**Phosphatidylethanolamine-binding protein (LOC100798067) in Glycine max [I1J7G5]**

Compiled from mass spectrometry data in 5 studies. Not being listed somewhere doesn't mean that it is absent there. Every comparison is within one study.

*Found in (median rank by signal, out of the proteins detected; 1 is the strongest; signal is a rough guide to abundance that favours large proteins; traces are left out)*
alternative protein food; rank 84 of 4300 (1 study)
radicle; rank 140 of 3100 (1 study)
tempeh (microbial community with Glycine max); rank 110 of 1100 (1 study)
seed; rank 210 of 3500 (1 study)
root; rank 750 of 5500 (1 study)
tofu; rank 720 of 1300 (1 study)
miso (microbial community with Glycine max); rank 730 of 1200 (1 study)

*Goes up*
50 mM CaCl2 vs water — radicles of germinating soybean seeds — 2x (n=3)
flooding (2 days) vs non-flooded, in wild type — roots including hypocotyl of 4-day-old soybean seedlings, cultivar Enrei — 1.6x (n=3)
flooding (2 days) vs non-flooded, in mutant line — roots including hypocotyl of 4-day-old soybean seedlings, flooding-tolerant mutant line — 1.5x (n=3)